== Human BeWo b30 placental choriocarcinoma cells after 48 h in DMSO vehicle (rows 1–236 of 3316) ==

The BeWo b30 line is a subclone of human choriocarcinoma cells used to model the placental trophoblast layer. Cells were kept for 48 h with 0.06% DMSO as the untreated reference for a test of California poppy (Eschscholzia californica) extract, then lysed whole for proteomics.

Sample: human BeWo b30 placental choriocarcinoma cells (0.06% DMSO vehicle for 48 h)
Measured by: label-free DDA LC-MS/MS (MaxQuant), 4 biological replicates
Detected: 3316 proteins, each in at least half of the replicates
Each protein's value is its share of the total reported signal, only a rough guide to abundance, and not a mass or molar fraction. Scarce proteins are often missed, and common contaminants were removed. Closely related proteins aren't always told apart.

rank,gene,abundance (%)
1,ACTG1,6.8
2,AHNAK,2.9
3,TPI1,1.4
4,H2BC21,1.4
5,PDIA3,1.3
6,NPM1,1.3
7,HSPA5,1.2
8,TUBB4B,1.2
9,TUBA1B,1.1
10,NCL,1.1
11,FLNB,1
12,TUBB,0.97
13,TPM1,0.85
14,PRDX1,0.82
15,HSPD1,0.8
16,YWHAE,0.79
17,CALR,0.72
18,ENO1,0.68
19,HSPE1,0.68
20,HSPA9,0.67
21,S100A11,0.67
22,H2AX,0.66
23,PEBP1,0.66
24,CFL1,0.64
25,H1-4,0.64
26,HSPA8,0.62
27,MYL6,0.61
28,HNRNPK,0.6
29,HSP90B1,0.6
30,FLNA,0.59
31,KRT19,0.58
32,HNRNPA1,0.57
33,P4HB,0.57
34,HNRNPA2B1,0.53
35,PRDX6,0.5
36,CANX,0.5
37,PPIA,0.48
38,PDIA6,0.48
39,ALDOA,0.43
40,ATP5F1B,0.42
41,LCP1,0.41
42,NASP,0.4
43,HNRNPD,0.4
44,PTMA,0.4
45,SRSF3,0.4
46,CALU,0.39
47,NME2,0.38
48,SET,0.38
49,KRT18,0.38
50,CALM3,0.37
51,ACTN4,0.36
52,SPTAN1,0.36
53,GAPDH,0.36
54,YWHAZ,0.36
55,MDH2,0.36
56,TPM4,0.36
57,ANXA5,0.35
58,HNRNPA3,0.35
59,C1QBP,0.33
60,H1-5,0.33
61,HSP90AA1,0.32
62,LMNB1,0.32
63,STIP1,0.32
64,KRT7,0.29
65,MYL12A,0.29
66,PRKCSH,0.28
67,MYH9,0.28
68,LAMC1,0.27
69,EEF1B2,0.27
70,SRSF1,0.26
71,RPLP2,0.26
72,CCT2,0.26
73,SLC3A2,0.25
74,FUS,0.25
75,TAGLN2,0.25
76,HMGB1,0.25
77,HNRNPM,0.24
78,KHDRBS1,0.24
79,HINT1,0.24
80,CALD1,0.24
81,SF3B2,0.24
82,TMSB10,0.24
83,EIF5A,0.22
84,LIMA1,0.22
85,TPR,0.22
86,HNRNPAB,0.21
87,TXN,0.21
88,HDGF,0.21
89,BASP1,0.21
90,LAMB1,0.21
91,KHSRP,0.21
92,HSP90AB1,0.21
93,LASP1,0.19
94,MKI67,0.19
95,TXNDC5,0.19
96,LDHB,0.19
97,SERBP1,0.19
98,RCN1,0.19
99,RRBP1,0.19
100,NUCB1,0.19
101,RCN2,0.18
102,PGAM1,0.18
103,HNRNPH1,0.18
104,VCL,0.18
105,RPS28,0.18
106,STMN1,0.18
107,LRRC59,0.18
108,TRIM28,0.18
109,SFPQ,0.18
110,PDIA4,0.18
111,CBX3,0.18
112,NAP1L1,0.18
113,YBX1,0.18
114,RPSA,0.18
115,PPA1,0.17
116,PCNA,0.17
117,CTNNA1,0.17
118,NME1,0.17
119,HMGB2,0.17
120,PFN1,0.17
121,H2BC4,0.17
122,ACTN1,0.17
123,FUBP1,0.17
124,HNRNPDL,0.16
125,SRSF7,0.16
126,KTN1,0.16
127,HNRNPA0,0.16
128,GSTP1,0.16
129,G3BP1,0.16
130,PGK1,0.16
131,ATP5PD,0.15
132,ISYNA1,0.15
133,SSB,0.15
134,ATP1B3,0.15
135,CCT5,0.14
136,CAST,0.14
137,ERP29,0.14
138,FH,0.14
139,VCP,0.14
140,EEF1A1,0.14
141,RPS25,0.14
142,HSPA1B,0.13
143,ST13,0.13
144,TPT1,0.13
145,UBE2N,0.13
146,PRDX2,0.13
147,EZR,0.13
148,TMPO,0.12
149,PHB1,0.12
150,DBI,0.12
151,RPS12,0.12
152,SKP1,0.12
153,SRRM2,0.12
154,SRSF2,0.12
155,CRIP1,0.12
156,SYNCRIP,0.12
157,ERP44,0.11
158,PLS3,0.11
159,TBCA,0.11
160,RPL17,0.11
161,ALYREF,0.11
162,LMNA,0.11
163,BSG,0.11
164,PPP2R1A,0.11
165,CARHSP1,0.11
166,PSMC6,0.11
167,PARK7,0.11
168,IQGAP1,0.11
169,SAFB,0.11
170,GLO1,0.1
171,HNRNPF,0.1
172,DCTN2,0.1
173,HYOU1,0.1
174,SRP14,0.1
175,PSMA5,0.1
176,CYB5B,0.1
177,ERH,0.1
178,EIF4B,0.1
179,RBM8A,0.1
180,EEF1D,0.1
181,SOD1,0.1
182,CTTN,0.1
183,PSMC3,0.099
184,PCMT1,0.098
185,TLN1,0.097
186,KPNB1,0.097
187,CD2AP,0.097
188,COX5B,0.097
189,NUTF2,0.096
190,DDX5,0.096
191,MAP4,0.096
192,RPS19,0.095
193,LRPAP1,0.094
194,TCOF1,0.093
195,THRAP3,0.092
196,EIF4H,0.092
197,LMAN2,0.091
198,PSMC1,0.091
199,PDLIM1,0.09
200,CNDP2,0.09
201,DSG2,0.09
202,SRSF9,0.09
203,HNRNPC,0.09
204,CCT3,0.09
205,RBBP7,0.089
206,HSPA6,0.089
207,LRRFIP1,0.089
208,MATR3,0.088
209,PPIB,0.088
210,CAPRIN1,0.087
211,HNRNPU,0.087
212,DSP,0.086
213,PPM1G,0.086
214,EIF1,0.086
215,KPNA2,0.085
216,SRSF4,0.085
217,DDX17,0.085
218,SFN,0.084
219,ATP5PF,0.083
220,DEK,0.083
221,RPLP1,0.083
222,RPS20,0.082
223,PDCD5,0.082
224,MDC1,0.082
225,ANXA2,0.082
226,TUFM,0.081
227,TACC2,0.08
228,EEA1,0.08
229,MRPL12,0.079
230,CGN,0.079
231,ITGA6,0.079
232,CLIC1,0.079
233,YWHAG,0.078
234,RPS14,0.078
235,PCBP1,0.078
236,PRDX5,0.078

The most abundant proteins are structural (actin, AHNAK, tubulins, filamins), nuclear (nucleophosmin, nucleolin, histones) and secretory-pathway chaperones. Prothymosin alpha and several splicing factors among the top entries are consistent with rapidly proliferating cells.